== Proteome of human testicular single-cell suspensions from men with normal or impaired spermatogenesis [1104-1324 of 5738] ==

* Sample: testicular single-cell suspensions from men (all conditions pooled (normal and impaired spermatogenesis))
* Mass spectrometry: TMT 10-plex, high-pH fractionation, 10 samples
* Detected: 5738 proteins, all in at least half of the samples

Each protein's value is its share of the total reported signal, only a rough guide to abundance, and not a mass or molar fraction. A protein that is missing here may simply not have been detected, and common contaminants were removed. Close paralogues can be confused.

Rank,Gene name,Accession,Description,Abundance (%)
1104,CAPN2,P17655,Calpain-2 catalytic subunit,0.025
1105,AKR1B1,P15121,Aldo-keto reductase family 1 member B1,0.025
1106,EXOC4,Q96A65,Exocyst complex component 4,0.025
1107,SFXN3,Q9BWM7,Sideroflexin-3,0.025
1108,PFKM,P08237,"ATP-dependent 6-phosphofructokinase, muscle type",0.025
1109,UBE2M,P61081,NEDD8-conjugating enzyme Ubc12,0.025
1110,GOPC,Q9HD26,Golgi-associated PDZ and coiled-coil motif-containing protein,0.025
1111,STRN3,Q13033,Striatin-3,0.025
1112,KPNA3,O00505,Importin subunit alpha-4,0.025
1113,DNAJB6,O75190,DnaJ homolog subfamily B member 6,0.025
1114,ARFGAP3,Q9NP61,ADP-ribosylation factor GTPase-activating protein 3,0.025
1115,PSMA2,P25787,Proteasome subunit alpha type-2,0.025
1116,SKIC3,Q6PGP7,Superkiller complex protein 3,0.025
1117,S100A11,P31949,Protein S100-A11,0.025
1118,PSAT1,Q9Y617,Phosphoserine aminotransferase,0.025
1119,TEX11,Q8IYF3,Testis-expressed protein 11,0.025
1120,SRP72,O76094,Signal recognition particle subunit SRP72,0.025
1121,HMGA1,P17096,High mobility group protein HMG-I/HMG-Y,0.025
1122,ATP6V1B2,P21281,"V-type proton ATPase subunit B, brain isoform",0.025
1123,DBT,P11182,"Lipoamide acyltransferase component of branched-chain alpha-keto acid dehydrogenase complex, mitochondrial",0.025
1124,SUN1,O94901,SUN domain-containing protein 1,0.025
1125,ACAA2,P42765,"3-ketoacyl-CoA thiolase, mitochondrial",0.025
1126,OXR1,Q8N573,Oxidation resistance protein 1,0.025
1127,LCP1,P13796,Plastin-2,0.025
1128,ABHD16A,O95870,Phosphatidylserine lipase ABHD16A,0.025
1129,GAA,P10253,Lysosomal alpha-glucosidase,0.025
1130,ARMT1,Q9H993,Damage-control phosphatase ARMT1,0.025
1131,HIBCH,Q6NVY1,"3-hydroxyisobutyryl-CoA hydrolase, mitochondrial",0.025
1132,ACADSB,P45954,"Short/branched chain specific acyl-CoA dehydrogenase, mitochondrial",0.025
1133,MAPK1,P28482,Mitogen-activated protein kinase 1,0.025
1134,TIAL1,Q01085,Nucleolysin TIAR,0.025
1135,ZC3H11A,O75152,Zinc finger CCCH domain-containing protein 11A,0.025
1136,HMOX2,P30519,Heme oxygenase 2,0.025
1137,SBDS,Q9Y3A5,Ribosome maturation protein SBDS,0.025
1138,RARS2,Q5T160,"Probable arginine--tRNA ligase, mitochondrial",0.025
1139,TEX14,Q8IWB6,Inactive serine/threonine-protein kinase TEX14,0.025
1140,LASP1,Q14847,LIM and SH3 domain protein 1,0.025
1141,BCAP29,Q9UHQ4,B-cell receptor-associated protein 29,0.025
1142,TDRKH,Q9Y2W6,Tudor and KH domain-containing protein,0.025
1143,ERLEC1,Q96DZ1,Endoplasmic reticulum lectin 1,0.025
1144,MORF4L1,Q9UBU8,Mortality factor 4-like protein 1,0.025
1145,MAGEA4,P43358,Melanoma-associated antigen 4,0.025
1146,TMED4,Q7Z7H5,Transmembrane emp24 domain-containing protein 4,0.025
1147,CARMIL1,Q5VZK9,F-actin-uncapping protein LRRC16A,0.025
1148,VAPB,O95292,Vesicle-associated membrane protein-associated protein B/C,0.025
1149,RPL13A,P40429,Large ribosomal subunit protein uL13,0.025
1150,CGN,Q9P2M7,Cingulin,0.025
1151,PRPF19,Q9UMS4,Pre-mRNA-processing factor 19,0.025
1152,PDIA5,Q14554,Protein disulfide-isomerase A5,0.025
1153,CAPZB,P47756,F-actin-capping protein subunit beta,0.024
1154,UBXN1,Q04323,UBX domain-containing protein 1,0.024
1155,ELAVL2/ELAVL4,Q12926,ELAV-like protein 2,0.024
1156,GGCT,O75223,Gamma-glutamylcyclotransferase,0.024
1157,EMD,P50402,Emerin,0.024
1158,EIF3F,O00303,Eukaryotic translation initiation factor 3 subunit F,0.024
1159,PAGE2/PAGE2B,Q7Z2X7,P antigen family member 2,0.024
1160,TBL2,Q9Y4P3,Transducin beta-like protein 2,0.024
1161,SYNRG,Q9UMZ2,Synergin gamma,0.024
1162,RPL7A,P62424,Large ribosomal subunit protein eL8,0.024
1163,SPTB,P11277,"Spectrin beta chain, erythrocytic",0.024
1164,EBNA1BP2,Q99848,Probable rRNA-processing protein EBP2,0.024
1165,SLC25A4,P12235,ADP/ATP translocase 1,0.024
1166,TJP2,Q9UDY2,Tight junction protein 2,0.024
1167,MAGEB2,O15479,Melanoma-associated antigen B2,0.024
1168,ERH,P84090,Enhancer of rudimentary homolog,0.024
1169,PDILT,Q8N807,Protein disulfide-isomerase-like protein of the testis,0.024
1170,CES1,P23141,Liver carboxylesterase 1,0.024
1171,BRD4,O60885,Bromodomain-containing protein 4,0.024
1172,EHBP1,Q8NDI1,EH domain-binding protein 1,0.024
1173,PBRM1,Q86U86,Protein polybromo-1,0.024
1174,GNL1,P36915,Guanine nucleotide-binding protein-like 1,0.024
1175,VRK1,Q99986,Serine/threonine-protein kinase VRK1,0.024
1176,GK2,Q14410,Glycerol kinase 2,0.024
1177,NARS1,O43776,"Asparagine--tRNA ligase, cytoplasmic",0.024
1178,DDX18,Q9NVP1,ATP-dependent RNA helicase DDX18,0.024
1179,TBCB,Q99426,Tubulin-folding cofactor B,0.024
1180,MT-CO2,P00403,Cytochrome c oxidase subunit 2,0.024
1181,MCCC2,Q9HCC0,"Methylcrotonoyl-CoA carboxylase beta chain, mitochondrial",0.024
1182,BAG6,P46379,Large proline-rich protein BAG6,0.024
1183,PARVA,Q9NVD7,Alpha-parvin,0.024
1184,STRBP,Q96SI9,Spermatid perinuclear RNA-binding protein,0.024
1185,EIF3I,Q13347,Eukaryotic translation initiation factor 3 subunit I,0.024
1186,PALS2,Q9NZW5,Protein PALS2,0.024
1187,PPA2,Q9H2U2,"Inorganic pyrophosphatase 2, mitochondrial",0.024
1188,DNAJB11,Q9UBS4,DnaJ homolog subfamily B member 11,0.024
1189,ADD3,Q9UEY8,Gamma-adducin,0.024
1190,RABGAP1,Q9Y3P9,Rab GTPase-activating protein 1,0.024
1191,ASPH,Q12797,Aspartyl/asparaginyl beta-hydroxylase,0.024
1192,ADAM2,Q99965,Disintegrin and metalloproteinase domain-containing protein 2,0.024
1193,STK24,Q9Y6E0,Serine/threonine-protein kinase 24,0.024
1194,RAB1A,P62820,Ras-related protein Rab-1A,0.024
1195,NCOA5,Q9HCD5,Nuclear receptor coactivator 5,0.024
1196,PAPOLA,P51003,Poly(A) polymerase alpha,0.024
1197,PSMG2,Q969U7,Proteasome assembly chaperone 2,0.024
1198,MTOR,P42345,Serine/threonine-protein kinase mTOR,0.024
1199,NUP210L,Q5VU65,Nuclear pore membrane glycoprotein 210-like,0.024
1200,PACSIN2,Q9UNF0,Protein kinase C and casein kinase substrate in neurons protein 2,0.024
1201,SETX,Q7Z333,Probable helicase senataxin,0.024
1202,UBE4A,Q14139,Ubiquitin conjugation factor E4 A,0.023
1203,CUL2,Q13617,Cullin-2,0.023
1204,RMDN1,Q96DB5,Regulator of microtubule dynamics protein 1,0.023
1205,RAP1B/RAP1BL,P61224,Ras-related protein Rap-1b,0.023
1206,LARP7,Q4G0J3,La-related protein 7,0.023
1207,BSG,P35613,Basigin,0.023
1208,IST1,P53990,IST1 homolog,0.023
1209,CHERP,Q8IWX8,Calcium homeostasis endoplasmic reticulum protein,0.023
1210,ATP6V1E1,P36543,V-type proton ATPase subunit E 1,0.023
1211,ROCK2,O75116,Rho-associated protein kinase 2,0.023
1212,NCBP1,Q09161,Nuclear cap-binding protein subunit 1,0.023
1213,MAGED2,Q9UNF1,Melanoma-associated antigen D2,0.023
1214,HMGN2,P05204,Non-histone chromosomal protein HMG-17,0.023
1215,HDGFL2,Q7Z4V5,Hepatoma-derived growth factor-related protein 2,0.023
1216,CBL,P22681,E3 ubiquitin-protein ligase CBL,0.023
1217,ATP5PO,P48047,"ATP synthase peripheral stalk subunit OSCP, mitochondrial",0.023
1218,RPS2,P15880,Small ribosomal subunit protein uS5,0.023
1219,REPS1,Q96D71,RalBP1-associated Eps domain-containing protein 1,0.023
1220,NXF1,Q9UBU9,Nuclear RNA export factor 1,0.023
1221,DDX19A,Q9NUU7,ATP-dependent RNA helicase DDX19A,0.023
1222,SF3A3,Q12874,Splicing factor 3A subunit 3,0.023
1223,DNAJC2,Q99543,DnaJ homolog subfamily C member 2,0.023
1224,AP1G1,O43747,AP-1 complex subunit gamma-1,0.023
1225,SERPINA1,P01009,Alpha-1-antitrypsin,0.023
1226,ISOC1,Q96CN7,Isochorismatase domain-containing protein 1,0.023
1227,WAPL,Q7Z5K2,Wings apart-like protein homolog,0.023
1228,NUCB1,Q02818,Nucleobindin-1,0.023
1229,RPL10A,P62906,Large ribosomal subunit protein uL1,0.023
1230,CLIP1,P30622,CAP-Gly domain-containing linker protein 1,0.023
1231,STK4,Q13043,Serine/threonine-protein kinase 4,0.023
1232,NCAPD2,Q15021,Condensin complex subunit 1,0.023
1233,TF,P02787,Serotransferrin,0.023
1234,PPIL1,Q9Y3C6,Peptidyl-prolyl cis-trans isomerase-like 1,0.023
1235,CBX3,Q13185,Chromobox protein homolog 3,0.023
1236,PBXIP1,Q96AQ6,Pre-B-cell leukemia transcription factor-interacting protein 1,0.023
1237,H1-6,P22492,Histone H1t,0.023
1238,SUCLG1,P53597,"Succinate--CoA ligase [ADP/GDP-forming] subunit alpha, mitochondrial",0.023
1239,GNS,P15586,N-acetylglucosamine-6-sulfatase,0.023
1240,ITPR1,Q14643,"Inositol 1,4,5-trisphosphate-gated calcium channel ITPR1",0.023
1241,CPSF6,Q16630,Cleavage and polyadenylation specificity factor subunit 6,0.023
1242,THUMPD1,Q9NXG2,THUMP domain-containing protein 1,0.023
1243,GAPDHS,O14556,"Glyceraldehyde-3-phosphate dehydrogenase, testis-specific",0.023
1244,ZC3H14,Q6PJT7,Zinc finger CCCH domain-containing protein 14,0.023
1245,RAE1,P78406,mRNA export factor RAE1,0.023
1246,H1-1,Q02539,Histone H1.1,0.023
1247,ETFDH,Q16134,"Electron transfer flavoprotein-ubiquinone oxidoreductase, mitochondrial",0.023
1248,OPTN,Q96CV9,Optineurin,0.023
1249,CCDC6,Q16204,Coiled-coil domain-containing protein 6,0.023
1250,CABS1,Q96KC9,Calcium-binding and spermatid-specific protein 1,0.023
1251,DSTN,P60981,Destrin,0.023
1252,ANK2,Q01484,Ankyrin-2,0.023
1253,PTPN1,P18031,Tyrosine-protein phosphatase non-receptor type 1,0.023
1254,UAP1,Q16222,UDP-N-acetylhexosamine pyrophosphorylase,0.023
1255,RPSA,P08865,Small ribosomal subunit protein uS2,0.023
1256,PRPF3,O43395,U4/U6 small nuclear ribonucleoprotein Prp3,0.022
1257,CA2,P00918,Carbonic anhydrase 2,0.022
1258,TBK1,Q9UHD2,Serine/threonine-protein kinase TBK1,0.022
1259,ORC3,Q9UBD5,Origin recognition complex subunit 3,0.022
1260,KIF11,P52732,Kinesin-like protein KIF11,0.022
1261,RALGAPB,Q86X10,Ral GTPase-activating protein subunit beta,0.022
1262,ACE,P12821,Angiotensin-converting enzyme,0.022
1263,PPAT,Q06203,Amidophosphoribosyltransferase,0.022
1264,IDE,P14735,Insulin-degrading enzyme,0.022
1265,GGPS1,O95749,Geranylgeranyl pyrophosphate synthase,0.022
1266,ALDH5A1,P51649,"Succinate-semialdehyde dehydrogenase, mitochondrial",0.022
1267,PML,P29590,Protein PML,0.022
1268,GGA1,Q9UJY5,ADP-ribosylation factor-binding protein GGA1,0.022
1269,KIF13B,Q9NQT8,Kinesin-like protein KIF13B,0.022
1270,MAP2K2,P36507,Dual specificity mitogen-activated protein kinase kinase 2,0.022
1271,L1TD1,Q5T7N2,LINE-1 type transposase domain-containing protein 1,0.022
1272,CDC5L,Q99459,Cell division cycle 5-like protein,0.022
1273,FTH1,P02794,Ferritin heavy chain,0.022
1274,CDK11B,P21127,Cyclin-dependent kinase 11B,0.022
1275,TFIP11,Q9UBB9,Tuftelin-interacting protein 11,0.022
1276,NRDC,O43847,Nardilysin,0.022
1277,HSPA12A,O43301,Heat shock 70 kDa protein 12A,0.022
1278,SIN3A,Q96ST3,Paired amphipathic helix protein Sin3a,0.022
1279,NANS,Q9NR45,N-acetylneuraminate-9-phosphate synthase,0.022
1280,SPAG6,O75602,Sperm-associated antigen 6,0.022
1281,BRDT,Q58F21,Bromodomain testis-specific protein,0.022
1282,CNN3,Q15417,Calponin-3,0.022
1283,ACSL6,Q9UKU0,Long-chain-fatty-acid--CoA ligase 6,0.022
1284,FUS,P35637,RNA-binding protein FUS,0.022
1285,FBL,P22087,rRNA 2'-O-methyltransferase fibrillarin,0.022
1286,AP2A2,O94973,AP-2 complex subunit alpha-2,0.022
1287,GTF2F2,P13984,General transcription factor IIF subunit 2,0.022
1288,PRMT1,Q99873,Protein arginine N-methyltransferase 1,0.022
1289,BOD1L1,Q8NFC6,Biorientation of chromosomes in cell division protein 1-like 1,0.022
1290,SSBP1,Q04837,"Single-stranded DNA-binding protein, mitochondrial",0.022
1291,RPL24,P83731,Large ribosomal subunit protein eL24,0.022
1292,TSPY1/TSPY10/TSPY3/…,Q01534,Testis-specific Y-encoded protein 1,0.022
1293,RPS25,P62851,Small ribosomal subunit protein eS25,0.022
1294,CLU,P10909,Clusterin,0.022
1295,ACBD5,Q5T8D3,Acyl-CoA-binding domain-containing protein 5,0.022
1296,PDLIM7,Q9NR12,PDZ and LIM domain protein 7,0.022
1297,SH3PXD2B,A1X283,SH3 and PX domain-containing protein 2B,0.022
1298,PCNT,O95613,Pericentrin,0.022
1299,KNTC1,P50748,Kinetochore-associated protein 1,0.022
1300,KIF5C,O60282,Kinesin heavy chain isoform 5C,0.022
1301,LGALS3BP,Q08380,Galectin-3-binding protein,0.022
1302,BAZ2B,Q9UIF8,Bromodomain adjacent to zinc finger domain protein 2B,0.022
1303,GNAO1,P09471,Guanine nucleotide-binding protein G(o) subunit alpha,0.022
1304,SETD3,Q86TU7,Actin-histidine N-methyltransferase,0.022
1305,SRP68,Q9UHB9,Signal recognition particle subunit SRP68,0.022
1306,PPME1,Q9Y570,Protein phosphatase methylesterase 1,0.022
1307,SAP18,O00422,Histone deacetylase complex subunit SAP18,0.022
1308,PSMD7,P51665,26S proteasome non-ATPase regulatory subunit 7,0.022
1309,CUL1,Q13616,Cullin-1,0.022
1310,RPS6,P62753,Small ribosomal subunit protein eS6,0.022
1311,NT5E,P21589,5'-nucleotidase,0.022
1312,HADH,Q16836,"Hydroxyacyl-coenzyme A dehydrogenase, mitochondrial",0.022
1313,CEP131,Q9UPN4,Centrosomal protein of 131 kDa,0.022
1314,AKR1C1/AKR1C4,Q04828,Aldo-keto reductase family 1 member C1,0.022
1315,TBCEL,Q5QJ74,Tubulin-specific chaperone cofactor E-like protein,0.022
1316,HDAC2,Q92769,Histone deacetylase 2,0.022
1317,MAP1S,Q66K74,Microtubule-associated protein 1S,0.022
1318,GIT2,Q14161,ARF GTPase-activating protein GIT2,0.022
1319,POLR2B,P30876,DNA-directed RNA polymerase II subunit RPB2,0.022
1320,EPB41,P11171,Protein 4.1,0.022
1321,FAF1,Q9UNN5,FAS-associated factor 1,0.022
1322,DBI,P07108,Acyl-CoA-binding protein,0.022
1323,MYCBP,Q99417,c-Myc-binding protein,0.022
1324,HIBADH,P31937,"3-hydroxyisobutyrate dehydrogenase, mitochondrial",0.022